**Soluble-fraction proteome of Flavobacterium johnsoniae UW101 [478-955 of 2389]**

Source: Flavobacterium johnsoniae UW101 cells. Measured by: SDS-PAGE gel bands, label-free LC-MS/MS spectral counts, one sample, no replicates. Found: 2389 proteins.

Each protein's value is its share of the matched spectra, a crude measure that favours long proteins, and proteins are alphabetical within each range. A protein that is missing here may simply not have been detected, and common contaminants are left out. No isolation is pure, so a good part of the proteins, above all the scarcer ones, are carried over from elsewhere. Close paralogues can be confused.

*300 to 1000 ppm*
Gene	Protein name
accD	Acetyl-coenzyme A carboxylase carboxyl transferase subunit beta
atpE	ATP synthase subunit c
atpG	ATP synthase gamma chain
clpP	ATP-dependent Clp protease proteolytic subunit
clpX	ATP-dependent Clp protease ATP-binding subunit ClpX
corA	Magnesium transport protein CorA
cutC	PF03932 family protein CutC
cysM	Cysteine synthase
dapA	4-hydroxy-tetrahydrodipicolinate synthase
dapB	4-hydroxy-tetrahydrodipicolinate reductase
darB	3-oxoacyl-[acyl-carrier-protein] synthase III protein DarB
ddl	D-alanine--D-alanine ligase
dnaA	Chromosomal replication initiator protein DnaA
dnaG	DNA primase
fabH	Beta-ketoacyl-[acyl-carrier-protein] synthase III
fbp	Fructose-1,6-bisphosphatase class 1
fcl	GDP-L-fucose synthase
fda	Fructose-bisphosphate aldolase class 1
Fjoh_0001	Riboflavin biosynthesis protein RibD
Fjoh_0010	Short-chain dehydrogenase/reductase SDR
Fjoh_0013	Methylmalonyl-CoA mutase-like protein
Fjoh_0025	Translation initiation factor IF-3
Fjoh_0049	Transketolase, central region
Fjoh_0062	Protein kinase domain-containing protein
Fjoh_0096	DUF4252 domain-containing protein
Fjoh_0108	Nucleoside-diphosphate-sugar pyrophosphorylase/translation initiation factor 2B gamma/epsilon subunits-like protein
Fjoh_0115	ABC transporter related
Fjoh_0119	Zoocin A peptidase family M23
Fjoh_0132	DUF4290 domain-containing protein
Fjoh_0141	branched-chain-amino-acid transaminase
Fjoh_0171	Glycosidase
Fjoh_0200	Beta-1,3-glucanase-like protein
Fjoh_0202	Cobyrinic acid a,c-diamide synthase
Fjoh_0206	Signal peptidase I
Fjoh_0215	TIGR02453 family protein
Fjoh_0228	Glyceraldehyde-3-phosphate dehydrogenase, type I
Fjoh_0236	Pseudouridine synthase
Fjoh_0252	TonB-dependent receptor, plug
Fjoh_0257	ABC transporter related
Fjoh_0276	Xaa-Pro aminopeptidase
Fjoh_0279	FAD dependent oxidoreductase
Fjoh_0285	ABC transporter related
Fjoh_0305	N-acetylneuraminate synthase
Fjoh_0347	Nucleotidyl transferase
Fjoh_0349	Nucleotidyl transferase
Fjoh_0350	HAD-superfamily hydrolase, subfamily IA, variant 3
Fjoh_0351	Phosphodiesterase
Fjoh_0355	Mannose-1-phosphate guanylyltransferase (GDP)
Fjoh_0359	NAD-dependent epimerase/dehydratase
Fjoh_0366	arginine deiminase
Fjoh_0411	Uncharacterized protein
Fjoh_0491	Biopolymer transporter ExbD
Fjoh_0492	Outer membrane transport energization protein ExbD
Fjoh_0515	Prephenate dehydrogenase
Fjoh_0532	Co-chaperone DjlA N-terminal domain-containing protein
Fjoh_0544	Phosphate regulon transcriptional regulatory protein PhoB
Fjoh_0553	Dihydroorotase, multifunctional complex type
Fjoh_0581	Exporter of the RND superfamily-like protein
Fjoh_0584	RNA polymerase, sigma 54 subunit, RpoN
Fjoh_0590	Single-stranded-DNA-specific exonuclease RecJ
Fjoh_0596	6-carboxy-5,6,7,8-tetrahydropterin synthase
Fjoh_0601	Uncharacterized protein
Fjoh_0675	Succinate dehydrogenase/fumarate reductase iron-sulfur subunit
Fjoh_0677	Succinate dehydrogenase (Or fumarate reductase) cytochrome b subunit, b558 family
Fjoh_0678	Hydroxymethylglutaryl-CoA synthase
Fjoh_0699	DNA 3'-5' helicase
Fjoh_0710	Cystathionine gamma-lyase
Fjoh_0713	Short-chain dehydrogenase/reductase SDR
Fjoh_0731	Tryptophan 2 3-dioxygenase (Vermilion)-like protein
Fjoh_0732	Peptidase subfamily M23B-like protein
Fjoh_0752	Uncharacterized protein
Fjoh_0755	Ribose-phosphate pyrophosphokinase
Fjoh_0762	Glycerol-3-phosphate dehydrogenase
Fjoh_0799	Riboflavin biosynthesis protein
Fjoh_0823	Hypothetical lipoprotein
Fjoh_0830	Protein tas
Fjoh_0832	Exodeoxyribonuclease III Xth
Fjoh_0839	D-isomer specific 2-hydroxyacid dehydrogenase, NAD-binding
Fjoh_0855	Phenazine biosynthesis protein PhzF family
Fjoh_0860	Band 7 protein
Fjoh_0866	Ferritin
Fjoh_0869	Nitrilase/cyanide hydratase and apolipoprotein N-acyltransferase
Fjoh_0871	Vacuolar membrane protease
Fjoh_0887	Butyryl-CoA:acetate CoA transferase
Fjoh_0924	BrxA/BrxB family bacilliredoxin
Fjoh_0936	Enoyl-CoA hydratase/isomerase
Fjoh_0944	Hydroxymethylbilane synthase
Fjoh_0950	coproporphyrinogen oxidase
Fjoh_0968	Acyl-(Acyl-carrier-protein) desaturase
Fjoh_0990	Tryptophan--tRNA ligase
Fjoh_0999	AAA ATPase
Fjoh_1007	Band 7 protein
Fjoh_1016	Putative auto-transporter adhesin head GIN domain-containing protein
Fjoh_1025	GH3 auxin-responsive promoter
Fjoh_1037	UDP-glucuronate decarboxylase
Fjoh_1045	DUF4254 domain-containing protein
Fjoh_1066	Hypothetical lipoprotein
Fjoh_1067	Peptidase subfamily M23B-like protein
Fjoh_1106	3-oxoacyl-[acyl-carrier-protein] synthase 1
Fjoh_1108	WG repeat-containing protein
Fjoh_1110	Tryptophan halogenase
Fjoh_1153	Uncharacterized protein
Fjoh_1159	Zinc metalloprotease
Fjoh_1165	NADH:flavin oxidoreductase/NADH oxidase
Fjoh_1178	Cysteine desulfurase
Fjoh_1189	Regulator of chromosome condensation, RCC1
Fjoh_1216	Aspartate kinase
Fjoh_1218	Peptidase U61, LD-carboxypeptidase A
Fjoh_1263	Polyprenyl synthetase
Fjoh_1267	Efflux transporter, RND family, MFP subunit
Fjoh_1278	Hydrolase, TatD family
Fjoh_1289	DUF3050 domain-containing protein
Fjoh_1318	Alanine racemase
Fjoh_1328	L,D-TPase catalytic domain-containing protein
Fjoh_1354	Secretion protein HlyD family protein
Fjoh_1370	YokE-like PH domain-containing protein
Fjoh_1384	Ribosomal large subunit pseudouridine synthase B
Fjoh_1389	GHMP kinase
Fjoh_1404	Transcriptional regulator, LacI family
Fjoh_1410	PKD domain containing protein
Fjoh_1443	Uncharacterized protein
Fjoh_1455	Peptidoglycan glycosyltransferase
Fjoh_1473	Electron transfer flavoprotein, alpha subunit
Fjoh_1474	Electron transfer flavoprotein subunit beta
Fjoh_1491	O-acetylhomoserine/O-acetylserine sulfhydrylase
Fjoh_1502	Sulfate adenylyltransferase subunit 2
Fjoh_1544	Peptidase subfamily M16B-like protein
Fjoh_1556	Gingipain domain-containing protein
Fjoh_1562	Candidate beta-glycosidase Glycoside hydrolase family 30
Fjoh_1586	ATPase/kinase involved in NAD metabolism-like protein
Fjoh_1593	Conserved protein/domain typically associated with flavoprotein oxygenase DIM6/NTAB family-like protein
Fjoh_1636	Polysulphide reductase, NrfD
Fjoh_1638	Hypothetical lipoprotein
Fjoh_1640	cytochrome-c oxidase
Fjoh_1663	Electron transport protein SCO1/SenC
Fjoh_1674	MscS Mechanosensitive ion channel
Fjoh_1688	Outer membrane chaperone Skp (OmpH)
Fjoh_1690	Surface antigen (D15)
Fjoh_1694	CBS domain containing protein
Fjoh_1699	Peptidase family S33-like protein
Fjoh_1714	DUF2797 domain-containing protein
Fjoh_1718	Signal peptide peptidase A, SppA, 67K type
Fjoh_1722	DUF1573 domain-containing protein
Fjoh_1728	UDP-glucose 4-epimerase
Fjoh_1760	Non-specific serine/threonine protein kinase
Fjoh_1763	DUF445 domain-containing protein
Fjoh_1846	Tetratricopeptide repeat protein
Fjoh_1858	FAD dependent oxidoreductase
Fjoh_1860	Probable ATP-binding protein YbiT
Fjoh_1868	Exopolyphosphatase-like protein
Fjoh_1873	PKD domain containing protein
Fjoh_1899	Translocation and assembly module TamB C-terminal domain-containing protein
Fjoh_1909	Glyoxylate/hydroxypyruvate reductase B
Fjoh_1917	D-isomer specific 2-hydroxyacid dehydrogenase, NAD-binding
Fjoh_1930	Amino acid permease-associated region
Fjoh_1935	Sigma 54 modulation protein/ribosomal protein S30EA
Fjoh_1949	PpiC-type peptidyl-prolyl cis-trans isomerase
Fjoh_1983	Luciferase-like monooxygenase
Fjoh_2038	beta-galactosidase
Fjoh_2040	alpha-L-fucosidase
Fjoh_2042	Candidate beta-glycosidase Glycoside hydrolase family 3
Fjoh_2083	Response regulator receiver protein
Fjoh_2111	Possible lipoprotein carrier protein LolA
Fjoh_2139	Cytochrome c biogenesis protein, transmembrane region
Fjoh_2200	ABC transporter related
Fjoh_2202	Transcription termination factor-like protein
Fjoh_2247	Phenazine biosynthesis protein PhzF family
Fjoh_2252	asparagine synthase (glutamine-hydrolyzing)
Fjoh_2325	Aldo/keto reductase
Fjoh_2344	Glutamine synthetase
Fjoh_2367	peptidylprolyl isomerase
Fjoh_2368	peptidylprolyl isomerase
Fjoh_2370	Phosphoesterase, RecJ domain protein
Fjoh_2374	Chaperone DnaJ domain protein
Fjoh_2409	Ferredoxin-dependent glutamate synthase
Fjoh_2410	HTH OST-type domain-containing protein
Fjoh_2442	Beta-lactamase domain protein
Fjoh_2463	Acyl-CoA reductase
Fjoh_2466	TonB-dependent receptor
Fjoh_2495	RNA methylase
Fjoh_2505	Serine O-acetyltransferase
Fjoh_2511	cysteine desulfurase
Fjoh_2517	Candidate alpha-glycosyltransferase Glycosyltransferase family 4
Fjoh_2533	Uncharacterized protein
Fjoh_2540	Cytochrome C oxidase Cbb3
Fjoh_2560	Probable transcriptional regulatory protein Fjoh_2560
Fjoh_2561	C-terminal processing peptidase
Fjoh_2573	Threonine synthase
Fjoh_2575	Aspartate kinase
Fjoh_2582	Probable alpha-L-glutamate ligase
Fjoh_2591	Aminotransferase
Fjoh_2622	ABC transporter related
Fjoh_2626	Peptidase family S33-like protein
Fjoh_2639	Peptidase subfamily S8A
Fjoh_2709	DNA mismatch repair protein MutS domain protein
Fjoh_2713	Beta-mannosidase
Fjoh_2731	Heavy metal efflux pump, CzcA family
Fjoh_2736	Peptidase M42 family protein
Fjoh_2743	Glucose-1-phosphate adenylyltransferase
Fjoh_2747	Hypothetical lipoprotein, peptidase family M48, Ste24p
Fjoh_2786	UPF0173 metal-dependent hydrolase Fjoh_2786
Fjoh_2812	3-dehydroquinate synthase
Fjoh_2834	ABC-type nitrate/sulfonate/bicarbonate transport systems periplasmic components-like protein
Fjoh_2837	Uridine phosphorylase
Fjoh_2867	Peptidase family M1, membrane alanine aminopeptidase
Fjoh_2894	SusC-like TonB-dependent receptor
Fjoh_2913	DNA mismatch repair protein MutS domain protein
Fjoh_2928	Aminopeptidase N
Fjoh_2940	Acriflavin resistance protein
Fjoh_2961	Candidate deacetylase Carbohydrate esterase family 14
Fjoh_3011	Phosphoadenosine phosphosulfate reductase
Fjoh_3012	ATP-binding protein
Fjoh_3041	AAA ATPase
Fjoh_3058	Peptidase S8/S53 domain-containing protein
Fjoh_3059	AAA ATPase, central domain protein
Fjoh_3074	Heavy metal translocating P-type ATPase
Fjoh_3105	Alpha/beta hydrolase fold protein
Fjoh_3122	DUF4861 domain-containing protein
Fjoh_3189	Virulence factor family protein
Fjoh_3196	Luciferase family protein
Fjoh_3206	Uncharacterized protein
Fjoh_3227	Transporter, hydrophobe/amphiphile efflux-1 (HAE1) family
Fjoh_3246	Uncharacterized protein
Fjoh_3319	Luciferase family protein
Fjoh_3385	Predicted NADH:flavin oxidoreductase/NADH oxidase
Fjoh_3386	Tyrosine--tRNA ligase
Fjoh_3403	Aspartate ammonia-lyase
Fjoh_3409	tRNA--hydroxylase
Fjoh_3448	3-hydroxybutyryl-CoA dehydrogenase
Fjoh_3461	histidine kinase
Fjoh_3463	Candidate beta-glycosyltransferase Glycosyltransferase family 2
Fjoh_3465	DNA repair protein RecN
Fjoh_3483	Two component transcriptional regulator, LytTR family
Fjoh_3485	beta-lactamase
Fjoh_3493	adenosine deaminase
Fjoh_3521	Periplasmic beta-glucosidase
Fjoh_3524	RagB/SusD domain protein
Fjoh_3525	SusC-like TonB-dependent receptor
Fjoh_3630	KAP P-loop domain protein
Fjoh_3773	DNA 3'-5' helicase
Fjoh_3820	histidine kinase
Fjoh_3861	beta-glucosidase
Fjoh_3901	TonB-dependent receptor
Fjoh_3902	Hydrogenase expression/formation protein HypE
Fjoh_3906	Hydrogenase (NiFe) small subunit HydA
Fjoh_3912	Hydrogenase expression/formation protein HypD
Fjoh_3925	Sensory/regulatory protein RpfC
Fjoh_3937	Heme oxygenase
Fjoh_4008	non-specific serine/threonine protein kinase
Fjoh_4043	PfkB domain protein
Fjoh_4065	Ribonucleoside-diphosphate reductase, alpha chain
Fjoh_4067	Ankyrin
Fjoh_4093	Candidate pectin or pectate lyase Polysaccharide lyase family 1
Fjoh_4190	Short-chain dehydrogenase/reductase SDR
Fjoh_4200	Xanthine dehydrogenase, molybdenum binding subunit apoprotein
Fjoh_4244	Aldehyde dehydrogenase
Fjoh_4258	Altronate dehydratase
Fjoh_4280	Short-chain dehydrogenase/reductase SDR
Fjoh_4304	GCN5-related N-acetyltransferase
Fjoh_4320	Transcriptional regulator, MarR family
Fjoh_4343	Hypothetical lipoprotein
Fjoh_4393	site-specific DNA-methyltransferase (adenine-specific)
Fjoh_4456	PhnA protein-like protein
Fjoh_4468	DUF3570 domain-containing protein
Fjoh_4479	histidine kinase
Fjoh_4482	Heavy metal efflux pump, CzcA family
Fjoh_4487	Nitroreductase
Fjoh_4510	Cytokinin riboside 5'-monophosphate phosphoribohydrolase
Fjoh_4534	Ppx/GppA phosphatase
Fjoh_4556	Beta-N-acetylglucosaminidase-like protein Glycoside hydrolase family 20
Fjoh_4568	Short-chain dehydrogenase/reductase SDR
Fjoh_4571	Chromosome partitioning protein ParA
Fjoh_4573	DEAD-box ATP-dependent RNA helicase RhpA
Fjoh_4575	Sodium:dicarboxylate symporter
Fjoh_4580	Candidate alpha-glycosyltransferase Glycosyltransferase family 4
Fjoh_4582	Cysteine-rich domain-containing protein
Fjoh_4583	Fe-S oxidoreductase-like protein
Fjoh_4585	N-acetylmuramoyl-L-alanine amidase
Fjoh_4589	N-acetylglucosamine kinase-like protein
Fjoh_4594	Ribosomal RNA small subunit methyltransferase E
Fjoh_4616	Aldo/keto reductase
Fjoh_4630	Alginate export domain-containing protein
Fjoh_4633	Assimilatory nitrate reductase (NADH) beta subunit / assimilatory nitrate reductase (NADH) alpha subunit apoprotein
Fjoh_4644	Molybdopterin molybdenumtransferase
Fjoh_4654	Type 2A encapsulin shell protein SrpI-like domain-containing protein
Fjoh_4659	Dienelactone hydrolase
Fjoh_4661	Peptidase family M28
Fjoh_4675	NUMOD4 domain protein
Fjoh_4708	Sodium/hydrogen exchanger
Fjoh_4712	Ribosomal large subunit pseudouridine synthase D
Fjoh_4717	Candidate deacetylase Carbohydrate esterase family 14
Fjoh_4750	PKD domain containing protein
Fjoh_4757	chitinase
Fjoh_4761	Superoxide dismutase
Fjoh_4763	Carbonic anhydrase 2
Fjoh_4767	Transcriptional regulator, LysR family
Fjoh_4781	Fmu (Sun) domain protein
Fjoh_4806	Uncharacterized conserved protein UCP016719
Fjoh_4807	Beta-lactamase
Fjoh_4810	Candidate esterase Carbohydrate esterase family 1
Fjoh_4816	Uncharacterized conserved protein UCP016719
Fjoh_4818	Na+/solute symporter
Fjoh_4868	Aminopeptidase N-like protein peptidase family M1
Fjoh_4903	Secretion protein HlyD family protein
Fjoh_4905	UPF0246 protein Fjoh_4905
Fjoh_4906	Polynucleotide adenylyltransferase/metal dependent phosphohydrolase
Fjoh_4986	Fumarylacetoacetate (FAA) hydrolase
Fjoh_4987	Exonuclease, RNase T and DNA polymerase III
Fjoh_5016	Sodium/hydrogen exchanger
Fjoh_5030	Polyphosphate kinase-2-related domain-containing protein
Fjoh_5032	prolyl oligopeptidase
Fjoh_5047	Two component, sigma54 specific, transcriptional regulator, Fis family
fmt	Methionyl-tRNA formyltransferase
ftsY	Signal recognition particle receptor FtsY
gcvT	Aminomethyltransferase
gldA	GldA
gldK	GldK
gmd	GDP-mannose 4,6-dehydratase
hemA1	Glutamyl-tRNA reductase 1
hflX	GTPase HflX
hisD	Histidinol dehydrogenase
hutI	Imidazolonepropionase
ilvC	Ketol-acid reductoisomerase (NADP(+))
kup	Probable potassium transport system protein Kup
lipB	Octanoyltransferase
mazG	Nucleoside triphosphate pyrophosphohydrolase
menD	2-succinyl-5-enolpyruvyl-6-hydroxy-3-cyclohexene-1-carboxylate synthase
menG	Demethylmenaquinone methyltransferase
metZ	O-succinylhomoserine sulfhydrylase
mnmA	tRNA-specific 2-thiouridylase MnmA
mnmE	tRNA modification GTPase MnmE
mnmG	tRNA uridine 5-carboxymethylaminomethyl modification enzyme MnmG
mntH	Divalent metal cation transporter MntH
mraY	Phospho-N-acetylmuramoyl-pentapeptide-transferase
murD	UDP-N-acetylmuramoylalanine--D-glutamate ligase
murF	UDP-N-acetylmuramoyl-tripeptide--D-alanyl-D-alanine ligase
mutL	DNA mismatch repair protein MutL
mutS	DNA mismatch repair protein MutS
nbaC	3-hydroxyanthranilate 3,4-dioxygenase
ndk	Nucleoside diphosphate kinase
nuoB	NADH-quinone oxidoreductase subunit B
nuoE	NADH dehydrogenase subunit E
nuoH	NADH-quinone oxidoreductase subunit H
nuoI	NADH-quinone oxidoreductase subunit I
obg	GTPase Obg
panB	3-methyl-2-oxobutanoate hydroxymethyltransferase
pdxJ	Pyridoxine 5'-phosphate synthase
pgl	6-phosphogluconolactonase
ppa	Inorganic pyrophosphatase
prfA	Peptide chain release factor 1
purC	Phosphoribosylaminoimidazole-succinocarboxamide synthase
purE	N5-carboxyaminoimidazole ribonucleotide mutase
purU	Formyltetrahydrofolate deformylase
pyrE	Orotate phosphoribosyltransferase
pyrF	Orotidine 5'-phosphate decarboxylase
pyrH	Uridylate kinase
queE	7-carboxy-7-deazaguanine synthase
ribB	3,4-dihydroxy-2-butanone 4-phosphate synthase
rplL	Large ribosomal subunit protein bL12
rplO	Large ribosomal subunit protein uL15
rplR	Large ribosomal subunit protein uL18
rplS	Large ribosomal subunit protein bL19
rplU	Large ribosomal subunit protein bL21
rplV	Large ribosomal subunit protein uL22
rpmB	Large ribosomal subunit protein bL28
rpmF	Large ribosomal subunit protein bL32
rpsE	Small ribosomal subunit protein uS5
rpsF	Small ribosomal subunit protein bS6
rpsH	Small ribosomal subunit protein uS8
rpsL	Small ribosomal subunit protein uS12
rpsM	Small ribosomal subunit protein uS13
rpsO	Small ribosomal subunit protein uS15
rpsQ	Small ribosomal subunit protein uS17
rsmH	Ribosomal RNA small subunit methyltransferase H
tgt	Queuine tRNA-ribosyltransferase
thyA	Thymidylate synthase
tpx	Thiol peroxidase
trmB	tRNA (guanine-N(7)-)-methyltransferase
trmD	tRNA (guanine-N(1)-)-methyltransferase
trpD	Anthranilate phosphoribosyltransferase
truB	tRNA pseudouridine synthase B
uvrB	UvrABC system protein B
uxaC	Uronate isomerase
uxuA	Mannonate dehydratase
wzc	non-specific protein-tyrosine kinase
xylA	Xylose isomerase
yidC	Membrane protein insertase YidC

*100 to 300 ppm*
Gene name	Description
ctaA	Heme A synthase
cysH	Adenosine 5'-phosphosulfate reductase
dapF	Diaminopimelate epimerase
Fjoh_0007	Uroporphyrin-III C/tetrapyrrole (Corrin/Porphyrin) methyltransferase
Fjoh_0020	Glyceraldehyde-3-phosphate dehydrogenase
Fjoh_0067	Thioesterase superfamily protein
Fjoh_0137	ATP-dependent DNA helicase RecQ
Fjoh_0213	Tetratricopeptide TPR_2 repeat protein
Fjoh_0352	Lipopolysaccharide biosynthesis protein
Fjoh_0354	dTDP-glucose 4,6-dehydratase
Fjoh_0356	UDP-glucose/GDP-mannose dehydrogenase
Fjoh_0405	Hypothetical lipoprotein
Fjoh_0535	Aspartokinase
Fjoh_0648	DUF177 domain-containing protein
Fjoh_0650	Riboflavin synthase
Fjoh_0696	PD-(D/E)XK endonuclease-like domain-containing protein
Fjoh_0727	Patatin
Fjoh_0739	DinB-like domain-containing protein
Fjoh_0792	Response regulator receiver protein
Fjoh_0831	OmpA/MotB domain protein
Fjoh_0888	3-oxoacid CoA-transferase, A subunit
Fjoh_1005	Glutamyl-tRNA synthetase
Fjoh_1074	tRNA-dihydrouridine synthase
Fjoh_1075	Phenylacetate--CoA ligase
Fjoh_1088	Beta-ketoacyl synthase
Fjoh_1107	Short-chain dehydrogenase/reductase SDR
Fjoh_1126	ribose-phosphate diphosphokinase
Fjoh_1209	Candidate alpha-glucosidase Glycoside hydrolase family 97
Fjoh_1249	Alkyl hydroperoxide reductase/ Thiol specific antioxidant/ Mal allergen
Fjoh_1259	Transcriptional regulator, LacI family
Fjoh_1266	Outer membrane efflux protein
Fjoh_1279	Phospholipid/glycerol acyltransferase
Fjoh_1340	Ribosomal subunit interface protein
Fjoh_1348	Aminopeptidase N
Fjoh_1438	TonB-dependent receptor, plug
Fjoh_1698	Hypothetical lipoprotein
Fjoh_1717	Peptidase family S33
Fjoh_1824	Gasdermin bGSDM
Fjoh_1841	Phosphodiesterase I
Fjoh_1904	Truncated hemoglobins-like protein
Fjoh_2122	Glycosyl hydrolase-like 10 domain-containing protein
Fjoh_2271	Aminotransferase
Fjoh_2316	histidine kinase
Fjoh_2321	OmpA/MotB domain protein
Fjoh_2503	Aldo/keto reductase
Fjoh_2509	Smr domain-containing protein
Fjoh_2535	Transcriptional regulator, Crp/Fnr family
Fjoh_2577	Phosphate transport regulator
Fjoh_2620	Pseudouridine synthase
Fjoh_2718	DSBA oxidoreductase
Fjoh_2724	SAM-dependent chlorinase/fluorinase
Fjoh_2776	UBA/THIF-type NAD/FAD binding protein
Fjoh_2804	Peptidase family M14-like protein
Fjoh_3078	Multicopper oxidase, type 3
Fjoh_3325	succinate dehydrogenase
Fjoh_3352	CheR glutamate methyltransferase-like protein
Fjoh_3413	Agmatine deiminase
Fjoh_3428	Peptidase family M20
Fjoh_3438	Aldose 1-epimerase
Fjoh_3451	DNA polymerase III, epsilon subunit
Fjoh_3488	Probable nicotinate-nucleotide pyrophosphorylase [carboxylating]
Fjoh_3614	Uncharacterized protein
Fjoh_3655	ATP-dependent endonuclease of the OLD family-like protein
Fjoh_3952	Conserved repeat domain protein
Fjoh_4085	alpha-L-rhamnosidase
Fjoh_4131	Transporter, hydrophobe/amphiphile efflux-1 (HAE1) family
Fjoh_4214	Xylose isomerase domain protein TIM barrel
Fjoh_4259	Tagaturonate reductase
Fjoh_4463	Efflux transporter, RND family, MFP subunit
Fjoh_4515	ATP-dependent exoDNAse (Exonuclease V) alpha subunit-helicase superfamily I member-like protein
Fjoh_4626	DUF4202 domain-containing protein
Fjoh_4668	ABC transporter, transmembrane region
Fjoh_4702	Cytokinin riboside 5'-monophosphate phosphoribohydrolase
Fjoh_4774	Uncharacterized protein
Fjoh_4887	Nitroreductase
Fjoh_4888	Lipid/polyisoprenoid-binding YceI-like domain-containing protein
Fjoh_4944	N-acetylmuramoyl-L-alanine amidase
Fjoh_5017	Peroxidase
Fjoh_5040	Uncharacterized protein
hppA	Putative K(+)-stimulated pyrophosphate-energized sodium pump
kynU	Kynureninase
lpxD	UDP-3-O-acylglucosamine N-acyltransferase
priA	Replication restart protein PriA
prmA	Ribosomal protein L11 methyltransferase
purK	N5-carboxyaminoimidazole ribonucleotide synthase
rplK	Large ribosomal subunit protein uL11
rplT	Large ribosomal subunit protein bL20
rpsK	Small ribosomal subunit protein uS11
rpsP	Small ribosomal subunit protein bS16
trpA	Tryptophan synthase alpha chain
trpC	Indole-3-glycerol phosphate synthase